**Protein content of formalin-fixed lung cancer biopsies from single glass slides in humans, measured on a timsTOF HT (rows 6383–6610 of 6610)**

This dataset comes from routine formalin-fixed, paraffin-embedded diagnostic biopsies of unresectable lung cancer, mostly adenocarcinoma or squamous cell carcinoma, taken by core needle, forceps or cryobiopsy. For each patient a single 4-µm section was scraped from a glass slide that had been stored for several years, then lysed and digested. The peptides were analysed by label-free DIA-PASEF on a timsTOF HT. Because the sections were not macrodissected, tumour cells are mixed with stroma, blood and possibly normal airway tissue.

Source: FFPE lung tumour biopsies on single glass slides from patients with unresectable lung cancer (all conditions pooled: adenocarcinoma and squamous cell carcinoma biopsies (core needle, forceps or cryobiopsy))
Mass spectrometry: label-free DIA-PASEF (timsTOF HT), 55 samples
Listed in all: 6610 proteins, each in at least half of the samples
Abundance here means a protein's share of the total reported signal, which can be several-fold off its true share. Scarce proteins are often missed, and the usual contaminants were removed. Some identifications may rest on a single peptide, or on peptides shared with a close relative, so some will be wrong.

| gene | protein name | amount (ppm) | found in |
| --- | --- | --- | --- |
| HACE1 | E3 ubiquitin-protein ligase HACE1 | 7.6 | 48/55 |
| WWC3 | Protein WWC3 | 7.6 | 37/55 |
| RAD9A | Cell cycle checkpoint control protein RAD9A | 7.6 | 29/55 |
| PDE8A | High affinity cAMP-specific and IBMX-insensitive 3',5'-cyclic phosphodiesterase 8A | 7.6 | 31/55 |
| SDR39U1 | Epimerase family protein SDR39U1 | 7.6 | 32/55 |
| NCS1 | Neuronal calcium sensor 1 | 7.6 | 31/55 |
| RFFL | E3 ubiquitin-protein ligase rififylin | 7.6 | 38/55 |
| ITGB7 | Integrin beta-7 | 7.5 | 33/55 |
| ATR | Serine/threonine-protein kinase ATR | 7.5 | 29/55 |
| CD300A | CMRF35-like molecule 8 | 7.5 | 29/55 |
| SELP | P-selectin | 7.5 | 28/55 |
| MTMR10 | Myotubularin-related protein 10 | 7.5 | 30/55 |
| MSL3 | MSL complex subunit 3 | 7.5 | 39/55 |
| NIN | Ninein | 7.4 | 35/55 |
| TRAF3IP3 | TRAF3-interacting JNK-activating modulator | 7.4 | 33/55 |
| ZCRB1 | Zinc finger CCHC-type and RNA-binding motif-containing protein 1 | 7.4 | 30/55 |
| SZT2 | KICSTOR complex protein SZT2 | 7.4 | 39/55 |
| ACP6 | Lysophosphatidic acid phosphatase type 6 | 7.4 | 41/55 |
| SFSWAP | Splicing factor, suppressor of white-apricot homolog | 7.4 | 37/55 |
| KDM3A | Lysine-specific demethylase 3A | 7.4 | 28/55 |
| RPGR | X-linked retinitis pigmentosa GTPase regulator | 7.4 | 30/55 |
| MRPS12 | Small ribosomal subunit protein uS12m | 7.4 | 34/55 |
| DYNLT3 | Dynein light chain Tctex-type 3 | 7.3 | 31/55 |
| LDLR | Low-density lipoprotein receptor | 7.3 | 28/55 |
| MDFIC | MyoD family inhibitor domain-containing protein | 7.3 | 35/55 |
| H2BK1 | Histone H2B type 2-K1 | 7.3 | 34/55 |
| RNF13 | E3 ubiquitin-protein ligase RNF13 | 7.3 | 31/55 |
| WLS | Protein wntless homolog | 7.3 | 39/55 |
| LITAF | Lipopolysaccharide-induced tumor necrosis factor-alpha factor | 7.3 | 33/55 |
| METTL15 | 12S rRNA N(4)-cytidine methyltransferase METTL15 | 7.2 | 29/55 |
| GUF1 | Translation factor GUF1, mitochondrial | 7.2 | 30/55 |
| PCNT | Pericentrin | 7.2 | 33/55 |
| RPP25 | Ribonuclease P protein subunit p25 | 7.2 | 32/55 |
| SP110 | Sp110 nuclear body protein | 7.2 | 30/55 |
| CLEC16A | Protein CLEC16A | 7.2 | 34/55 |
| METTL2B | tRNA N(3)-cytidine methyltransferase METTL2B | 7.2 | 32/55 |
| CDC42EP3 | Cdc42 effector protein 3 | 7.2 | 39/55 |
| TPRG1L | Tumor protein p63-regulated gene 1-like protein | 7.1 | 39/55 |
| RAB3IL1 | Guanine nucleotide exchange factor for Rab-3A | 7.1 | 41/55 |
| RASAL2 | Ras GTPase-activating protein nGAP | 7.1 | 35/55 |
| TTC9C | Tetratricopeptide repeat protein 9C | 7.1 | 28/55 |
| CHN1 | N-chimaerin | 7 | 29/55 |
| ANKRD27 | Ankyrin repeat domain-containing protein 27 | 7 | 37/55 |
| CHM | Rab proteins geranylgeranyltransferase component A 1 | 6.9 | 28/55 |
| P2RX7 | P2X purinoceptor 7 | 6.9 | 31/55 |
| MRPS18A | Large ribosomal subunit protein mL66 | 6.9 | 34/55 |
| PPP1R14A | Protein phosphatase 1 regulatory subunit 14A | 6.9 | 43/55 |
| FOSL2 | Fos-related antigen 2 | 6.9 | 28/55 |
| SSH1 | Protein phosphatase Slingshot homolog 1 | 6.9 | 30/55 |
| USP25 | Ubiquitin carboxyl-terminal hydrolase 25 | 6.9 | 31/55 |
| GTPBP10 | GTP-binding protein 10 | 6.8 | 31/55 |
| FBXW9 | F-box/WD repeat-containing protein 9 | 6.8 | 28/55 |
| HABP4 | Intracellular hyaluronan-binding protein 4 | 6.8 | 37/55 |
| C12orf43 | chromosome 12 open reading frame 43 | 6.8 | 29/55 |
| ELP6 | Elongator complex protein 6 | 6.7 | 29/55 |
| TRAM2 | Translocating chain-associated membrane protein 2 | 6.7 | 28/55 |
| MARS2 | Methionine--tRNA ligase, mitochondrial | 6.7 | 31/55 |
| GJA1 | Gap junction alpha-1 protein | 6.7 | 37/55 |
| AFTPH | Aftiphilin | 6.7 | 34/55 |
| CBX4 | E3 SUMO-protein ligase CBX4 | 6.7 | 36/55 |
| LAMC3 | Laminin subunit gamma-3 | 6.7 | 31/55 |
| MMP11 | Stromelysin-3 | 6.6 | 30/55 |
| SHARPIN | Sharpin | 6.6 | 38/55 |
| KBTBD2 | Kelch repeat and BTB domain-containing protein 2 | 6.6 | 34/55 |
| COPRS | Coordinator of PRMT5 and differentiation stimulator | 6.6 | 36/55 |
| DHX40 | Probable ATP-dependent RNA helicase DHX40 | 6.6 | 41/55 |
| PIP4P2 | Type 2 phosphatidylinositol 4,5-bisphosphate 4-phosphatase | 6.6 | 42/55 |
| MAST2 | Microtubule-associated serine/threonine-protein kinase 2 | 6.6 | 32/55 |
| ATG4A | Cysteine protease ATG4A | 6.6 | 35/55 |
| DPH2 | 2-(3-amino-3-carboxypropyl)histidine synthase subunit 2 | 6.5 | 37/55 |
| INTS2 | Integrator complex subunit 2 | 6.5 | 32/55 |
| CASP9 | Caspase-9 | 6.5 | 40/55 |
| KAT5 | Histone acetyltransferase KAT5 | 6.5 | 28/55 |
| KHDC4 | KH homology domain-containing protein 4 | 6.5 | 33/55 |
| RSBN1L | Lysine-specific demethylase RSBN1L | 6.5 | 35/55 |
| MKRN1 | E3 ubiquitin-protein ligase makorin-1 | 6.5 | 29/55 |
| AKAP11 | A-kinase anchor protein 11 | 6.5 | 32/55 |
| SYDE1 | Rho GTPase-activating protein SYDE1 | 6.4 | 36/55 |
| RNASE7 | Ribonuclease 7 | 6.4 | 30/55 |
| NOM1 | Nucleolar MIF4G domain-containing protein 1 | 6.4 | 28/55 |
| MLPH | Melanophilin | 6.4 | 28/55 |
| PACS2 | Phosphofurin acidic cluster sorting protein 2 | 6.4 | 33/55 |
| CNTN1 | Contactin-1 | 6.4 | 32/55 |
| SUPT20H | Transcription factor SPT20 homolog | 6.4 | 34/55 |
| ZSWIM8 | Zinc finger SWIM domain-containing protein 8 | 6.3 | 38/55 |
| ERF | ETS domain-containing transcription factor ERF | 6.3 | 36/55 |
| SLC4A7 | Sodium bicarbonate cotransporter 3 | 6.3 | 37/55 |
| ZNF787 | Zinc finger protein 787 | 6.3 | 30/55 |
| PRKCH | protein kinase C eta | 6.3 | 28/55 |
| CIP2A | Protein CIP2A | 6.2 | 29/55 |
| IFI44 | Interferon-induced protein 44 | 6.2 | 35/55 |
| CENPV | Centromere protein V | 6.2 | 32/55 |
| TIMM29 | Mitochondrial import inner membrane translocase subunit Tim29 | 6.2 | 31/55 |
| TP53BP2 | Apoptosis-stimulating of p53 protein 2 | 6.1 | 41/55 |
| GNL3L | Guanine nucleotide-binding protein-like 3-like protein | 6.1 | 31/55 |
| UNC119 | Protein unc-119 homolog A | 6.1 | 28/55 |
| KLHDC4 | Kelch domain-containing protein 4 | 6 | 28/55 |
| DHPS | Deoxyhypusine synthase | 6 | 37/55 |
| SLC9A7 | Sodium/hydrogen exchanger 7 | 6 | 37/55 |
| SERPINI1 | Neuroserpin | 6 | 33/55 |
| DYNC2I2 | Cytoplasmic dynein 2 intermediate chain 2 | 6 | 29/55 |
| GMEB1 | Glucocorticoid modulatory element-binding protein 1 | 6 | 28/55 |
| MCRS1 | Microspherule protein 1 | 6 | 28/55 |
| FOXO3 | Forkhead box protein O3 | 6 | 29/55 |
| MCOLN1 | Mucolipin-1 | 6 | 31/55 |
| SCOC | Short coiled-coil protein | 5.9 | 42/55 |
| GEMIN7 | Gem-associated protein 7 | 5.9 | 42/55 |
| ZNHIT2 | Zinc finger HIT domain-containing protein 2 | 5.9 | 32/55 |
| KLF16 | Krueppel-like factor 16 | 5.9 | 29/55 |
| ZNF217 | Zinc finger protein 217 | 5.9 | 32/55 |
| HDAC5 | Histone deacetylase 5 | 5.8 | 36/55 |
| C1GALT1C1 | C1GALT1-specific chaperone 1 | 5.8 | 33/55 |
| FAM184A | Protein FAM184A | 5.8 | 30/55 |
| MT-CO3 | Cytochrome c oxidase subunit 3 | 5.8 | 41/55 |
| MARVELD1 | MARVEL domain-containing protein 1 | 5.7 | 29/55 |
| TMEM231 | Transmembrane protein 231 | 5.6 | 34/55 |
| ING5 | Inhibitor of growth protein 5 | 5.6 | 32/55 |
| PPDPF | Pancreatic progenitor cell differentiation and proliferation factor | 5.6 | 40/55 |
| INPP5F | Phosphatidylinositide phosphatase SAC2 | 5.6 | 30/55 |
| C2orf49 | Ashwin | 5.6 | 33/55 |
| TAX1BP1 | Tax1-binding protein 1 | 5.5 | 33/55 |
| MTR | Methionine synthase | 5.5 | 34/55 |
| STK19 | serine/threonine kinase 19 | 5.5 | 41/55 |
| ST3GAL4 | CMP-N-acetylneuraminate-beta-galactosamide-alpha-2,3-sialyltransferase 4 | 5.5 | 29/55 |
| LIN9 | Protein lin-9 homolog | 5.5 | 37/55 |
| SCO2 | Protein SCO2 homolog, mitochondrial | 5.5 | 28/55 |
| ATP6V0C | V-type proton ATPase 16 kDa proteolipid subunit c | 5.5 | 33/55 |
| ANAPC2 | Anaphase-promoting complex subunit 2 | 5.4 | 33/55 |
| BOD1 | Biorientation of chromosomes in cell division protein 1 | 5.3 | 31/55 |
| SLC39A7 | Zinc transporter SLC39A7 | 5.3 | 30/55 |
| PPHLN1 | Periphilin-1 | 5.3 | 35/55 |
| RIC1 | Guanine nucleotide exchange factor subunit RIC1 | 5.3 | 30/55 |
| ITPRIPL2 | Inositol 1,4,5-trisphosphate receptor-interacting protein-like 2 | 5.3 | 32/55 |
| TMEM19 | Transmembrane protein 19 | 5.3 | 29/55 |
| ZNF384 | Zinc finger protein 384 | 5.3 | 37/55 |
| REPS2 | RalBP1-associated Eps domain-containing protein 2 | 5.2 | 37/55 |
| EIF4EBP2 | Eukaryotic translation initiation factor 4E-binding protein 2 | 5.2 | 41/55 |
| VANGL2 | Vang-like protein 2 | 5.2 | 29/55 |
| PDSS2 | All trans-polyprenyl-diphosphate synthase PDSS2 | 5.2 | 32/55 |
| GINS3 | DNA replication complex GINS protein PSF3 | 5.1 | 33/55 |
| RAP2C | Ras-related protein Rap-2c | 5.1 | 34/55 |
| DCTN6 | Dynactin subunit 6 | 5.1 | 29/55 |
| PIK3CA | Phosphatidylinositol 4,5-bisphosphate 3-kinase catalytic subunit alpha isoform | 5.1 | 31/55 |
| PLA2G15 | Lysosomal phospholipase A and acyltransferase | 5.1 | 33/55 |
| CHSY1 | Chondroitin sulfate synthase 1 | 5.1 | 36/55 |
| ERGIC2 | Endoplasmic reticulum-Golgi intermediate compartment protein 2 | 5 | 36/55 |
| MSR1 | Macrophage scavenger receptor types I and II | 5 | 29/55 |
| SIPA1L1 | Signal-induced proliferation-associated 1-like protein 1 | 5 | 33/55 |
| LZTR1 | Leucine-zipper-like transcriptional regulator 1 | 4.9 | 46/55 |
| ZFTRAF1 | Zinc finger TRAF-type-containing protein 1 | 4.9 | 50/55 |
| KMT2B | Histone-lysine N-methyltransferase 2B | 4.9 | 30/55 |
| HACD4 | Very-long-chain (3R)-3-hydroxyacyl-CoA dehydratase 4 | 4.9 | 38/55 |
| NTM | Neurotrimin | 4.9 | 28/55 |
| ZNF143 | Zinc finger protein 143 | 4.9 | 35/55 |
| GPR180 | Integral membrane protein GPR180 | 4.8 | 30/55 |
| GSTCD | Glutathione S-transferase C-terminal domain-containing protein | 4.8 | 38/55 |
| SOWAHD | Ankyrin repeat domain-containing protein SOWAHD | 4.8 | 28/55 |
| VSIR | V-type immunoglobulin domain-containing suppressor of T-cell activation | 4.8 | 30/55 |
| RAB3IP | Rab-3A-interacting protein | 4.7 | 29/55 |
| TRAPPC6B | Trafficking protein particle complex subunit 6B | 4.7 | 31/55 |
| ZNF316 | Zinc finger protein 316 | 4.7 | 29/55 |
| RBM45 | RNA-binding protein 45 | 4.7 | 29/55 |
| NUDT18 | 8-oxo-dGDP phosphatase NUDT18 | 4.6 | 28/55 |
| UNC13B | Protein unc-13 homolog B | 4.5 | 28/55 |
| MCC | Colorectal mutant cancer protein | 4.5 | 35/55 |
| AZI2 | 5-azacytidine-induced protein 2 | 4.5 | 28/55 |
| NOSTRIN | Nostrin | 4.5 | 29/55 |
| PLCB1 | 1-phosphatidylinositol 4,5-bisphosphate phosphodiesterase beta-1 | 4.5 | 31/55 |
| RFK | Riboflavin kinase | 4.5 | 28/55 |
| IRS2 | Insulin receptor substrate 2 | 4.5 | 36/55 |
| TMUB2 | Transmembrane and ubiquitin-like domain-containing protein 2 | 4.5 | 30/55 |
| NFRKB | Nuclear factor related to kappa-B-binding protein | 4.4 | 36/55 |
| TFAP4 | Transcription factor AP-4 | 4.4 | 31/55 |
| CKAP2 | Cytoskeleton-associated protein 2 | 4.3 | 32/55 |
| DVL2 | Segment polarity protein dishevelled homolog DVL-2 | 4.2 | 37/55 |
| NFX1 | Transcriptional repressor NF-X1 | 4.2 | 29/55 |
| PCGF6 | Polycomb group RING finger protein 6 | 4.1 | 38/55 |
| MTNAP1 | Mitochondrial nucleoid-associated protein 1 | 4.1 | 30/55 |
| ADAM8 | Disintegrin and metalloproteinase domain-containing protein 8 | 4.1 | 28/55 |
| PRB1 | Basic salivary proline-rich protein 1 | 4.1 | 28/55 |
| ASB9 | Ankyrin repeat and SOCS box protein 9 | 4.1 | 33/55 |
| HERC2 | E3 ubiquitin-protein ligase HERC2 | 4 | 33/55 |
| MAPK7 | Mitogen-activated protein kinase 7 | 4 | 30/55 |
| TXNDC15 | Thioredoxin domain-containing protein 15 | 4 | 35/55 |
| ARL4C | ADP-ribosylation factor-like protein 4C | 4 | 29/55 |
| DUS2 | tRNA-dihydrouridine(20) synthase [NAD(P)+]-like | 3.9 | 29/55 |
| UMAD1 | UBAP1-MVB12-associated (UMA)-domain containing protein 1 | 3.9 | 29/55 |
| C2CD2L | Phospholipid transfer protein C2CD2L | 3.9 | 32/55 |
| PLAT | Tissue-type plasminogen activator | 3.9 | 28/55 |
| PHF21A | PHD finger protein 21A | 3.9 | 31/55 |
| TBC1D10C | Carabin | 3.9 | 29/55 |
| ME3 | NADP-dependent malic enzyme, mitochondrial | 3.8 | 28/55 |
| MTFR1 | Mitochondrial fission regulator 1 | 3.8 | 36/55 |
| FAM83G | Protein FAM83G | 3.8 | 30/55 |
| MTIF3 | Translation initiation factor IF-3, mitochondrial | 3.8 | 33/55 |
| TCF12 | Transcription factor 12 | 3.7 | 29/55 |
| SEC14L4 | SEC14-like protein 4 | 3.7 | 28/55 |
| PRKRIP1 | PRKR-interacting protein 1 | 3.7 | 32/55 |
| DVL3 | Segment polarity protein dishevelled homolog DVL-3 | 3.7 | 28/55 |
| PIK3CD | Phosphatidylinositol 4,5-bisphosphate 3-kinase catalytic subunit delta isoform | 3.6 | 28/55 |
| AGAP2 | Arf-GAP with GTPase, ANK repeat and PH domain-containing protein 2 | 3.5 | 28/55 |
| ING1 | Inhibitor of growth protein 1 | 3.5 | 33/55 |
| ADCY3 | Adenylate cyclase type 3 | 3.4 | 32/55 |
| CCDC126 | Coiled-coil domain-containing protein 126 | 3.4 | 33/55 |
| BBS7 | BBSome complex member BBS7 | 3.4 | 38/55 |
| ATG13 | Autophagy-related protein 13 | 3.4 | 29/55 |
| UGGT2 | UDP-glucose:glycoprotein glucosyltransferase 2 | 3.3 | 29/55 |
| RAVER2 | Ribonucleoprotein PTB-binding 2 | 3.3 | 48/55 |
| ABLIM3 | Actin-binding LIM protein 3 | 3.3 | 28/55 |
| CNST | Consortin | 3.2 | 30/55 |
| MNT | Max-binding protein MNT | 3.2 | 33/55 |
| SPARCL1 | SPARC-like protein 1 | 3.1 | 28/55 |
| LHFPL2 | LHFPL tetraspan subfamily member 2 protein | 3.1 | 30/55 |
| EPC1 | Enhancer of polycomb homolog 1 | 3 | 28/55 |
| SAMD4B | Protein Smaug homolog 2 | 2.8 | 29/55 |
| CDK12 | Cyclin-dependent kinase 12 | 2.8 | 34/55 |
| SLC15A3 | Solute carrier family 15 member 3 | 2.8 | 28/55 |
| PPP1R14C | Protein phosphatase 1 regulatory subunit 14C | 2.7 | 28/55 |
| CDK5RAP1 | Mitochondrial tRNA methylthiotransferase CDK5RAP1 | 2.7 | 31/55 |
| MSL2 | E3 ubiquitin-protein ligase MSL2 | 2.6 | 29/55 |
| URGCP | Up-regulator of cell proliferation | 2.5 | 31/55 |
| SMAD3 | Mothers against decapentaplegic homolog 3 | 2.5 | 28/55 |
| SAAL1 | Protein SAAL1 | 2.5 | 28/55 |
| IDNK | Probable gluconokinase | 2.5 | 29/55 |
| MRTFA | Myocardin-related transcription factor A | 2.4 | 28/55 |
| FRY | Protein furry homolog | 2.3 | 28/55 |
| TAF13 | Transcription initiation factor TFIID subunit 13 | 2.2 | 29/55 |
| SMAD4 | Mothers against decapentaplegic homolog 4 | 1.9 | 33/55 |